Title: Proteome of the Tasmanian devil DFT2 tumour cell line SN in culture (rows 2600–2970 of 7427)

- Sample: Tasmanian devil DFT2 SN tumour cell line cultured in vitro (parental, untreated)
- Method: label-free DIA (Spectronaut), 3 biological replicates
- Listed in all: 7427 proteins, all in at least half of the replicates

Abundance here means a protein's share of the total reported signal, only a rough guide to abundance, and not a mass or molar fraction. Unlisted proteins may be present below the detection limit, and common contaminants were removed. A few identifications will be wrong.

2600. Glypican 4 (GPC4) — 36 ppm
2601. Kynurenine aminotransferase 1 (KYAT1) — 36 ppm
2602. Acyl-CoA binding domain containing 3 (ACBD3) — 36 ppm
2603. Serine and arginine rich splicing factor 4 (SRSF4) — 36 ppm
2604. Serine/threonine-protein phosphatase 2A 56 kDa regulatory subunit (PPP2R5E) — 36 ppm
2605. Ubiquitin-like modifier-activating enzyme ATG7 (ATG7) — 36 ppm
2606. Protein kinase C (PRKCA) — 36 ppm
2607. Mannose-P-dolichol utilization defect 1 protein (MPDU1) — 36 ppm
2608. Ras homolog family member G (RHOG) — 36 ppm
2609. Fcf2 pre-rRNA processing C-terminal domain-containing protein (DNTTIP2) — 36 ppm
2610. S5 DRBM domain-containing protein (MRPS5) — 36 ppm
2611. Kinesin family member 11 (KIF11) — 36 ppm
2612. Tetraspanin 3 (TSPAN3) — 36 ppm
2613. Acyl-CoA binding domain containing 4 (ACBD4) — 36 ppm
2614. Family with sequence similarity 162 member A (FAM162A) — 36 ppm
2615. F-box domain-containing protein (FBXL12) — 36 ppm
2616. Exocyst complex component Sec8 (EXOC4) — 36 ppm
2617. Kinesin family member 20B (KIF20B) — 36 ppm
2618. Nucleoporin NSP1-like C-terminal domain-containing protein (NUP62) — 36 ppm
2619. AP-3 complex subunit mu-1 (AP3M1) — 36 ppm
2620. Dynein light chain Tctex-type 3 (DYNLT3) — 36 ppm
2621. Mitochondrial carrier 2 (MTCH2) — 36 ppm
2622. Rho-associated protein kinase (ROCK1) — 36 ppm
2623. Ubiquitin conjugating enzyme E2 A (UBE2A) — 36 ppm
2624. Sterile alpha motif domain containing 4A (SAMD4A) — 36 ppm
2625. RWD domain containing 4 (RWDD4) — 36 ppm
2626. Nitric oxide synthase-interacting protein (NOSIP) — 36 ppm
2627. Phosphatidylinositol transfer protein alpha (PITPNA) — 36 ppm
2628. MPN domain-containing protein (STAMBP) — 36 ppm
2629. Serine/threonine-protein phosphatase CPPED1 (CPPED1) — 36 ppm
2630. Actin filament associated protein 1 like 2 (AFAP1L2) — 36 ppm
2631. Leucyl and cystinyl aminopeptidase (LNPEP) — 36 ppm
2632. Hydroxysteroid dehydrogenase like 1 (HSDL1) — 35 ppm
2633. 60S ribosome subunit biogenesis protein NIP7 homolog (NIP7) — 35 ppm
2634. Arrestin beta 2 (ARRB2) — 35 ppm
2635. von Willebrand factor A domain containing 5A (LOC100916907) — 35 ppm
2636. Canopy FGF signaling regulator 4 (CNPY4) — 35 ppm
2637. Golgi transport 1B (GOLT1B) — 35 ppm
2638. CWC22 spliceosome associated protein homolog (CWC22) — 35 ppm
2639. Tubulin tyrosine ligase like 12 (TTLL12) — 35 ppm
2640. Rho GTPase activating protein 35 (ARHGAP35) — 35 ppm
2641. AP complex subunit sigma (AP1S2) — 35 ppm
2642. Transmembrane protein 65 (TMEM65) — 35 ppm
2643. Eukaryotic translation initiation factor 2 alpha kinase 2 (EIF2AK2) — 35 ppm
2644. Collagen type IV alpha 2 chain (COL4A2) — 35 ppm
2645. Glutaredoxin 5 (GLRX5) — 35 ppm
2646. ArfGAP with RhoGAP domain, ankyrin repeat and PH domain 1 (ARAP1) — 35 ppm
2647. IMP U3 small nucleolar ribonucleoprotein 3 (IMP3) — 35 ppm
2648. RNA helicase (DHX33) — 35 ppm
2649. Erbb2 interacting protein (ERBIN) — 35 ppm
2650. RAB5B, member RAS oncogene family (RAB5B) — 35 ppm
2651. Signal transducer and activator of transcription (STAT1) — 35 ppm
2652. Leucine rich repeat containing 40 (LRRC40) — 35 ppm
2653. Exonuclease 3'-5' domain containing 2 (EXD2) — 35 ppm
2654. PHD finger protein 5A (PHF5A) — 35 ppm
2655. Rap1 GTPase-GDP dissociation stimulator 1 (RAP1GDS1) — 35 ppm
2656. Protein numb homolog (NUMB) — 35 ppm
2657. Coiled-coil-helix-coiled-coil-helix domain containing 6 (CHCHD6) — 35 ppm
2658. Uncharacterized protein (CHM) — 35 ppm
2659. Laminin subunit alpha 2 (LAMA2) — 35 ppm
2660. Leukocyte surface antigen CD47 (CD47) — 35 ppm
2661. Carnitine O-acetyltransferase (CRAT) — 35 ppm
2662. Calcium binding protein 39 (CAB39) — 35 ppm
2663. NADH-cytochrome b5 reductase (LOC100928839) — 35 ppm
2664. Laminin subunit beta 2 (LAMB2) — 35 ppm
2665. FERM domain-containing protein (FRMD8) — 35 ppm
2666. Bms1-type G domain-containing protein (BMS1) — 35 ppm
2667. Transmembrane protein 214 (TMEM214) — 35 ppm
2668. Acyl-CoA dehydrogenase family member 11 (LOC100935108) — 35 ppm
2669. KIAA2013 (KIAA2013) — 35 ppm
2670. CTR9 homolog, Paf1/RNA polymerase II complex component (CTR9) — 35 ppm
2671. Vacuolar protein sorting-associated protein 51 homolog (VPS51) — 35 ppm
2672. RNA helicase aquarius (AQR) — 35 ppm
2673. Histone deacetylase domain-containing protein (HDAC10) — 35 ppm
2674. GPI-anchor transamidase (PIGK) — 35 ppm
2675. Endoribonuclease LACTB2 (LACTB2) — 35 ppm
2676. ASPSCR1 tether for SLC2A4, UBX domain containing (ASPSCR1) — 35 ppm
2677. Kinesin-like protein (KIF20A) — 35 ppm
2678. Atlastin GTPase 2 (ATL2) — 35 ppm
2679. Syntaxin 4 (STX4) — 35 ppm
2680. Coiled-coil domain-containing protein 25 (CCDC25) — 35 ppm
2681. Thrombospondin 2 (THBS2) — 35 ppm
2682. LRR binding FLII interacting protein 2 (LRRFIP2) — 35 ppm
2683. ubiquitinyl hydrolase 1 (ATXN3) — 35 ppm
2684. UBC core domain-containing protein (UBE2R2) — 34 ppm
2685. FSHD region gene 1 (FRG1) — 34 ppm
2686. poly(ADP-ribose) glycohydrolase (PARG) — 34 ppm
2687. Cytochrome b5 heme-binding domain-containing protein (PGRMC2) — 34 ppm
2688. V-type proton ATPase subunit H (ATP6V1H) — 34 ppm
2689. SAM domain-containing protein (SAMD1) — 34 ppm
2690. Coiled-coil domain-containing protein 22 (CCDC22) — 34 ppm
2691. Cleavage and polyadenylation specificity factor subunit 4 (CPSF4) — 34 ppm
2692. Squalene synthase (FDFT1) — 34 ppm
2693. 3-dehydrosphinganine reductase (KDSR) — 34 ppm
2694. non-specific serine/threonine protein kinase (RPS6KA4) — 34 ppm
2695. Protein tyrosine phosphatase non-receptor type 23 (PTPN23) — 34 ppm
2696. TEA domain transcription factor 1 (TEAD1) — 34 ppm
2697. Phosphatidate cytidylyltransferase (CDS2) — 34 ppm
2698. Protein tweety homolog (TTYH2) — 34 ppm
2699. Prolactin regulatory element-binding protein (PREB) — 34 ppm
2700. Major prion protein (PRNP) — 34 ppm
2701. Large ribosomal subunit protein uL24m (MRPL24) — 34 ppm
2702. ADP ribosylation factor like GTPase 15 (ARL15) — 34 ppm
2703. THUMP domain containing 3 (THUMPD3) — 34 ppm
2704. receptor protein-tyrosine kinase (PDGFRB) — 34 ppm
2705. RAS p21 protein activator 1 (RASA1) — 34 ppm
2706. isopentenyl-diphosphate Delta-isomerase (IDI1) — 34 ppm
2707. Interleukin-18 (IL18) — 34 ppm, found in 2 of 3
2708. Splicing regulatory glutamic acid and lysine rich protein 1 (SREK1) — 34 ppm
2709. Gamma-secretase subunit APH-1 (APH1B) — 34 ppm
2710. Regulation of nuclear pre-mRNA domain-containing protein (RPRD1B) — 34 ppm
2711. RAP domain-containing protein (TBRG4) — 34 ppm
2712. Sperm-associated antigen 7 (SPAG7) — 34 ppm
2713. Lysine-specific histone demethylase (KDM1A) — 34 ppm
2714. Solute carrier family 7 member 5 (SLC7A5) — 34 ppm
2715. Collagen type VI alpha 3 chain (COL6A3) — 34 ppm
2716. Transmembrane protein 256 (TMEM256) — 34 ppm
2717. Striatin interacting protein 1 (STRIP1) — 34 ppm
2718. Arpin (ARPIN) — 34 ppm
2719. NIMA related kinase 6 (NEK6) — 34 ppm
2720. Dystrophin (DMD) — 34 ppm
2721. Dynein axonemal assembly factor 5 (DNAAF5) — 34 ppm
2722. 2-aminoethanethiol dioxygenase (ADO) — 34 ppm
2723. Phosphatidylinositol-3,5-bisphosphate 3-phosphatase (MTMR2) — 34 ppm
2724. SR-related CTD associated factor 4 (SCAF4) — 34 ppm
2725. TBC1 domain family member 17 (TBC1D17) — 34 ppm
2726. U3 small nucleolar ribonucleoprotein protein MPP10 (MPHOSPH10) — 34 ppm
2727. E3 ubiquitin-protein ligase CBL (CBL) — 34 ppm
2728. Dehydrogenase E1 and transketolase domain containing 1 (DHTKD1) — 34 ppm
2729. Cyclin dependent kinase 6 (CDK6) — 34 ppm
2730. Signal transducing adaptor molecule (STAM) — 34 ppm
2731. Myosin VA (MYO5A) — 34 ppm
2732. DNA helicase (CHD7) — 34 ppm
2733. DJ-1/PfpI domain-containing protein (LOC100929393) — 34 ppm
2734. Acid phosphatase 6, lysophosphatidic (ACP6) — 34 ppm
2735. Solute carrier family 25 member 51 (SLC25A51) — 34 ppm
2736. Prolylcarboxypeptidase (PRCP) — 34 ppm
2737. Lamin B1 (LMNB1) — 34 ppm
2738. Activating signal cointegrator 1 complex subunit 1 (ASCC1) — 34 ppm
2739. Cell adhesion molecule L1 like (CHL1) — 34 ppm
2740. Katanin p60 ATPase-containing subunit A1 (KATNA1) — 34 ppm
2741. E3 ubiquitin-protein ligase (HECTD1) — 34 ppm
2742. TGF-beta activated kinase 1 (MAP3K7) binding protein 1 (TAB1) — 34 ppm
2743. Methylsterol monooxygenase 1 (MSMO1) — 34 ppm
2744. DNA-directed RNA polymerases I, II, and III subunit RPABC3 (POLR2H) — 34 ppm
2745. Family with sequence similarity 114 member A1 (FAM114A1) — 33 ppm
2746. HMG box domain-containing protein (TFAM) — 33 ppm
2747. Pre-mRNA-splicing factor RBM22 (RBM22) — 33 ppm
2748. Mammalian ependymin-related protein 1 (EPDR1) — 33 ppm
2749. U4/U6 small nuclear ribonucleoprotein Prp31 (PRPF31) — 33 ppm
2750. STIP1 homology and U-box containing protein 1 (STUB1) — 33 ppm
2751. NSF attachment protein gamma (NAPG) — 33 ppm
2752. Small-subunit processome Utp12 domain-containing protein (PWP2) — 33 ppm
2753. Fibronectin type III domain containing 3A (FNDC3A) — 33 ppm
2754. Dynactin subunit 6 (DCTN6) — 33 ppm
2755. TatD DNase domain containing 1 (TATDN1) — 33 ppm
2756. COMM domain containing 2 (COMMD2) — 33 ppm
2757. Protein kinase cAMP-dependent type II regulatory subunit beta (PRKAR2B) — 33 ppm
2758. Heme oxygenase (HMOX1) — 33 ppm
2759. Cyclin-dependent kinase 7 (CDK7) — 33 ppm
2760. Pseudouridine 5'-phosphatase (PUDP) — 33 ppm
2761. choline-phosphate cytidylyltransferase (PCYT1A) — 33 ppm
2762. DnaJ homolog subfamily C member 2 (DNAJC2) — 33 ppm
2763. Probable cytosolic iron-sulfur protein assembly protein CIAO1 (CIAO1) — 33 ppm
2764. 24-dehydrocholesterol reductase (DHCR24) — 33 ppm
2765. Small ribosomal subunit protein mS31 (MRPS31) — 33 ppm
2766. ATP synthase-coupling factor 6, mitochondrial (ATP5PF) — 33 ppm
2767. Serine/threonine-protein phosphatase (PPP1CC) — 33 ppm
2768. receptor protein-tyrosine kinase (AXL) — 33 ppm
2769. Cell division cycle protein 123 homolog (CDC123) — 33 ppm
2770. Aspartyl-tRNA synthetase 2, mitochondrial (DARS2) — 33 ppm
2771. Protein MAK16 homolog (MAK16) — 33 ppm
2772. DNA helicase (CHD1) — 33 ppm
2773. Glycogen debranching enzyme (AGL) — 33 ppm
2774. NADH dehydrogenase [ubiquinone] 1 beta subcomplex subunit 1 (NDUFB1) — 33 ppm
2775. THO complex 5 (THOC5) — 33 ppm
2776. 1-phosphatidylinositol 4-kinase (PI4KA) — 33 ppm
2777. N-acetylglucosamine kinase (A0A7N4PUP3) — 33 ppm
2778. Ubiquilin 4 (UBQLN4) — 33 ppm
2779. La ribonucleoprotein 4 (LARP4) — 33 ppm
2780. Protein phosphatase 3 regulatory subunit B, alpha (PPP3R1) — 33 ppm
2781. LisH domain-containing protein (TCOF1) — 33 ppm
2782. CCR4-NOT transcription complex subunit 9 (CNOT9) — 33 ppm
2783. Dihydroorotate dehydrogenase (quinone), mitochondrial (DHODH) — 33 ppm
2784. Phosphatidylinositol glycan anchor biosynthesis class U (PIGU) — 33 ppm
2785. Nicotinamide phosphoribosyltransferase (NAMPT) — 33 ppm
2786. Coenzyme A synthase (COASY) — 33 ppm
2787. Carnitine palmitoyltransferase 2 (CPT2) — 33 ppm
2788. Arginyl-tRNA--protein transferase 1 (ATE1) — 33 ppm
2789. Dual serine/threonine and tyrosine protein kinase (DSTYK) — 33 ppm
2790. Protein phosphatase 1 regulatory subunit 9B (PPP1R9B) — 33 ppm
2791. CYFIP related Rac1 interactor A (CYRIA) — 33 ppm
2792. GABA type A receptor associated protein like 1 (GABARAPL1) — 33 ppm
2793. Rho guanine nucleotide exchange factor 12 (ARHGEF12) — 33 ppm
2794. LEM domain-containing protein (EMD) — 33 ppm
2795. BH3-interacting domain death agonist (BID) — 33 ppm
2796. UBC core domain-containing protein (UBE2F) — 33 ppm
2797. Succinate-semialdehyde dehydrogenase (ALDH5A1) — 33 ppm
2798. Formin like 3 (FMNL3) — 33 ppm
2799. Glutathione synthetase (GSS) — 33 ppm
2800. BCL2 associated transcription factor 1 (BCLAF1) — 33 ppm
2801. Methyltransferase 13, eEF1A lysine and N-terminal methyltransferase (METTL13) — 33 ppm
2802. Mitochondrial ribosomal protein S27 (MRPS27) — 32 ppm
2803. Glycolipid transfer protein (GLTP) — 32 ppm
2804. Mini-chromosome maintenance complex-binding protein (MCMBP) — 32 ppm
2805. Peroxidasin (PXDN) — 32 ppm
2806. Acyl-CoA thioesterase 13 (ACOT13) — 32 ppm
2807. LIM and senescent cell antigen-like-containing domain protein (LIMS2) — 32 ppm
2808. SCY1 like pseudokinase 1 (SCYL1) — 32 ppm
2809. Epsin 3 (EPN3) — 32 ppm
2810. DNA topoisomerase (TOP3B) — 32 ppm
2811. O-GlcNAcase (OGA) — 32 ppm
2812. DnaJ heat shock protein family (Hsp40) member C11 (DNAJC11) — 32 ppm
2813. Enolase-phosphatase 1 (ENOPH1) — 32 ppm
2814. UDENN domain-containing protein (DENND10) — 32 ppm
2815. ER lumen protein-retaining receptor (KDELR2) — 32 ppm
2816. Mediator of RNA polymerase II transcription subunit 23 (MED23) — 32 ppm
2817. Protein XRP2 (RP2) — 32 ppm
2818. Methylcrotonyl-CoA carboxylase subunit 1 (MCCC1) — 32 ppm
2819. Tyrosine--tRNA ligase (YARS2) — 32 ppm
2820. Anti-silencing function 1A histone chaperone (ASF1A) — 32 ppm
2821. Acireductone dioxygenase (ADI1) — 32 ppm
2822. PBX homeobox interacting protein 1 (PBXIP1) — 32 ppm
2823. SURP and G-patch domain containing 1 (SUGP1) — 32 ppm
2824. Protein associated with LIN7 2, MAGUK p55 family member (PALS2) — 32 ppm
2825. Transducin beta like 3 (TBL3) — 32 ppm
2826. A-kinase anchoring protein 8 like (AKAP8L) — 32 ppm
2827. Protein MIX23 (MIX23) — 32 ppm
2828. Polypeptide N-acetylgalactosaminyltransferase (GALNT1) — 32 ppm
2829. Ubiquitin conjugating enzyme E2 Z (UBE2Z) — 32 ppm
2830. Carboxylic ester hydrolase (BCHE) — 32 ppm
2831. Bis(5'-nucleosyl)-tetraphosphatase [asymmetrical] (NUDT2) — 32 ppm
2832. Protein FAM118B (FAM118B) — 32 ppm
2833. Serine/threonine-protein kinase mTOR (MTOR) — 32 ppm
2834. Exocyst complex component (EXOC6B) — 32 ppm
2835. Kinesin family member 4A (KIF4A) — 32 ppm
2836. Protein transport protein sec16 (SEC16A) — 32 ppm
2837. DNA-directed RNA polymerases I, II, and III subunit RPABC5 (POLR2L) — 32 ppm
2838. TLE family member 1, transcriptional corepressor (TLE1) — 32 ppm
2839. Zinc finger protein 638 (ZNF638) — 32 ppm
2840. NmrA-like domain-containing protein (LOC100923357) — 32 ppm
2841. CCCTC-binding factor (CTCF) — 32 ppm
2842. Polyhomeotic homolog 2 (PHC2) — 32 ppm
2843. DCN1-like protein (DCUN1D5) — 32 ppm
2844. Phospholipid phosphatase 3 (PLPP3) — 32 ppm
2845. EMG1 N1-specific pseudouridine methyltransferase (EMG1) — 32 ppm
2846. dolichyl-phosphate beta-glucosyltransferase (ALG5) — 32 ppm
2847. Vesicle transport through interaction with t-SNAREs 1B (VTI1B) — 32 ppm
2848. Perilipin (PLIN2) — 32 ppm
2849. Ubiquitin conjugating enzyme E2 H (UBE2H) — 32 ppm
2850. Isovaleryl-CoA dehydrogenase, mitochondrial (IVD) — 32 ppm
2851. L-lactate dehydrogenase (LDHB) — 31 ppm
2852. Glutamate rich WD repeat containing 1 (GRWD1) — 31 ppm
2853. Arf-GAP domain-containing protein (ARFGAP3) — 31 ppm
2854. palmitoyl-protein hydrolase (LYPLA2) — 31 ppm
2855. DNA-directed RNA polymerase subunit (POLR1A) — 31 ppm
2856. Derlin (DERL2) — 31 ppm
2857. Bifunctional lysine-specific demethylase and histidyl-hydroxylase (RIOX1) — 31 ppm
2858. Mitochondrial ribosomal protein S7 (MRPS7) — 31 ppm
2859. Palmitoyltransferase (ZDHHC24) — 31 ppm
2860. Plus3 domain-containing protein (RTF1) — 31 ppm
2861. PCI domain-containing protein 2 (PCID2) — 31 ppm
2862. Very low density lipoprotein receptor (VLDLR) — 31 ppm
2863. Protein-serine/threonine kinase (PDK3) — 31 ppm
2864. Phospholipid-transporting ATPase (ATP11C) — 31 ppm
2865. Transmembrane protein 209 (TMEM209) — 31 ppm
2866. Armadillo repeat-containing protein 1 (ARMC1) — 31 ppm
2867. Sorting nexin 27 (SNX27) — 31 ppm
2868. FUN14 domain containing 2 (FUNDC2) — 31 ppm
2869. Golgi associated, gamma adaptin ear containing, ARF binding protein 2 (GGA2) — 31 ppm
2870. Nudix hydrolase domain-containing protein (LOC100915785) — 31 ppm
2871. Actin maturation protease (C19orf54) — 31 ppm
2872. Peroxisomal biogenesis factor 11 beta (PEX11B) — 31 ppm
2873. Elongator complex protein 3 (ELP3) — 31 ppm
2874. Integrin beta (ITGB8) — 31 ppm
2875. Transcription elongation factor, mitochondrial (TEFM) — 31 ppm
2876. AKT1 substrate 1 (AKT1S1) — 31 ppm
2877. GRAM domain containing 2B (GRAMD2B) — 31 ppm
2878. Signal recognition particle 9 kDa protein (SRP9) — 31 ppm
2879. N-acetylglucosamine-6-phosphate deacetylase (AMDHD2) — 31 ppm
2880. Receptor tyrosine kinase like orphan receptor 2 (ROR2) — 31 ppm
2881. CP-type G domain-containing protein (GNL3L) — 31 ppm
2882. ASXL transcriptional regulator 2 (ASXL2) — 31 ppm
2883. Abhydrolase domain containing 12, lysophospholipase (ABHD12) — 31 ppm
2884. Mitochondrial glutathione transporter SLC25A40 (SLC25A40) — 31 ppm
2885. Choline kinase alpha (CHKA) — 31 ppm
2886. Protein argonaute-2 (AGO2) — 31 ppm
2887. Programmed cell death protein 4 (PDCD4) — 31 ppm
2888. Eukaryotic translation initiation factor 2B subunit delta (EIF2B4) — 31 ppm
2889. Inner centromere protein (INCENP) — 31 ppm
2890. Timeless circadian regulator (TIMELESS) — 31 ppm
2891. V-type proton ATPase subunit D (ATP6V1D) — 31 ppm
2892. Abhydrolase domain containing 16A, phospholipase (ABHD16A) — 31 ppm
2893. Integrator complex subunit 11 (INTS11) — 31 ppm
2894. WASP like actin nucleation promoting factor (WASL) — 31 ppm
2895. GTP binding protein 1 (GTPBP1) — 31 ppm
2896. COMM domain-containing protein 5 (LOC105750336) — 31 ppm
2897. Globin family profile domain-containing protein (LOC100921760) — 30 ppm
2898. Ectonucleoside triphosphate diphosphohydrolase 2 (ENTPD2) — 30 ppm
2899. Prolyl 3-hydroxylase family member 4 (inactive) (P3H4) — 30 ppm
2900. TAO kinase 1 (TAOK1) — 30 ppm
2901. Solute carrier family 2, facilitated glucose transporter member 1 (SLC2A1) — 30 ppm
2902. DNA-directed RNA polymerase subunit beta (POLR1B) — 30 ppm
2903. Acyl carrier protein (NDUFAB1) — 30 ppm
2904. Ribulose-phosphate 3-epimerase (RPE) — 30 ppm
2905. RNA polymerase II subunit A C-terminal domain phosphatase SSU72 (SSU72) — 30 ppm
2906. Nucleoporin 133 (NUP133) — 30 ppm
2907. ATP binding cassette subfamily B member 7 (ABCB7) — 30 ppm
2908. Taxilin alpha (TXLNA) — 30 ppm
2909. RCSD domain containing 1 (RCSD1) — 30 ppm
2910. MAGUK p55 subfamily member 7 (MPP7) — 30 ppm
2911. Sorting nexin-17 (SNX17) — 30 ppm
2912. Fibronectin leucine rich transmembrane protein 3 (FLRT3) — 30 ppm
2913. Polypeptide N-acetylgalactosaminyltransferase (GALNT12) — 30 ppm
2914. Adaptor related protein complex 1 subunit sigma 1 (AP1S1) — 30 ppm
2915. Glutamine rich 1 (QRICH1) — 30 ppm
2916. Chromatin assembly factor 1 subunit B (CHAF1B) — 30 ppm
2917. Carbohydrate sulfotransferase (CHST14) — 30 ppm
2918. non-specific serine/threonine protein kinase (OXSR1) — 30 ppm
2919. GIT ArfGAP 1 (GIT1) — 30 ppm
2920. Hydroxyacylglutathione hydrolase (HAGH) — 30 ppm
2921. RNA binding motif protein 5 (RBM5) — 30 ppm
2922. Secernin 2 (SCRN2) — 30 ppm
2923. Proteasome activator subunit 3 interacting protein 1 (PSME3IP1) — 30 ppm
2924. Coiled-coil domain containing 50 (CCDC50) — 30 ppm
2925. Signal transducer and activator of transcription (STAT3) — 30 ppm
2926. CCHC-type domain-containing protein (ZCCHC24) — 30 ppm
2927. F-actin monooxygenase (MICAL1) — 30 ppm
2928. Rho guanine nucleotide exchange factor 10 (ARHGEF10) — 30 ppm
2929. Coilin (COIL) — 30 ppm
2930. BRISC and BRCA1 A complex member 1 (BABAM1) — 30 ppm
2931. Serine/threonine-protein phosphatase 2A 55 kDa regulatory subunit B (PPP2R2D) — 30 ppm
2932. Adenylosuccinate synthetase isozyme 1 (ADSS1) — 30 ppm
2933. Metastasis associated 1 (MTA1) — 30 ppm
2934. Nuclear transcription factor Y subunit beta (NFYB) — 30 ppm
2935. GYF domain-containing protein (GIGYF2) — 30 ppm
2936. Protein S100-A6 (S100A6) — 30 ppm
2937. Sortilin related VPS10 domain containing receptor 2 (SORCS2) — 30 ppm
2938. 4a-hydroxytetrahydrobiopterin dehydratase (PCBD2) — 30 ppm
2939. Neurofibromin 1 (NF1) — 30 ppm
2940. RB binding protein 5, histone lysine methyltransferase complex subunit (RBBP5) — 30 ppm
2941. PIPK domain-containing protein (PIP5KL1) — 30 ppm
2942. Transmembrane 7 superfamily member 3 (TM7SF3) — 30 ppm
2943. Mediator of RNA polymerase II transcription subunit 30 (MED30) — 30 ppm
2944. Gamma-tubulin complex component (TUBGCP4) — 30 ppm
2945. Cytoplasmic tRNA 2-thiolation protein 2 (CTU2) — 30 ppm
2946. TBL1X/Y related 1 (TBL1XR1) — 30 ppm
2947. Extended synaptotagmin 2 (ESYT2) — 30 ppm
2948. RAB9B, member RAS oncogene family (RAB9B) — 30 ppm
2949. REL proto-oncogene, NF-kB subunit (REL) — 30 ppm
2950. PICALM interacting mitotic regulator (PIMREG) — 30 ppm
2951. Golgin B1 (GOLGB1) — 30 ppm
2952. TIMP metallopeptidase inhibitor 3 (TIMP3) — 30 ppm
2953. Collagen type V alpha 2 chain (COL5A2) — 29 ppm
2954. COMM domain containing 9 (COMMD9) — 29 ppm
2955. non-specific serine/threonine protein kinase (PIK3R4) — 29 ppm
2956. Nucleolar complex protein 3 homolog (NOC3L) — 29 ppm
2957. Dedicator of cytokinesis 5 (DOCK5) — 29 ppm
2958. Junctional adhesion molecule 3 (JAM3) — 29 ppm
2959. AFG3 like matrix AAA peptidase subunit 2 (AFG3L2) — 29 ppm
2960. RNA binding motif protein 34 (RBM34) — 29 ppm
2961. Mitochondrial import inner membrane translocase subunit TIM23 (TIMM23B) — 29 ppm
2962. phosphatidate phosphatase (LPIN1) — 29 ppm
2963. Dedicator of cytokinesis 1 (DOCK1) — 29 ppm
2964. Ubiquitin conjugation factor E4 (UBE4B) — 29 ppm
2965. Phosducin like 3 (PDCL3) — 29 ppm
2966. U6 snRNA-associated Sm-like protein LSm1 (LSM1) — 29 ppm
2967. DUF5009 domain-containing protein (HGSNAT) — 29 ppm
2968. DDB1 and CUL4 associated factor 8 (DCAF8) — 29 ppm
2969. Vacuolar-sorting protein SNF8 (SNF8) — 29 ppm
2970. Tudor domain-containing protein 3 (TDRD3) — 29 ppm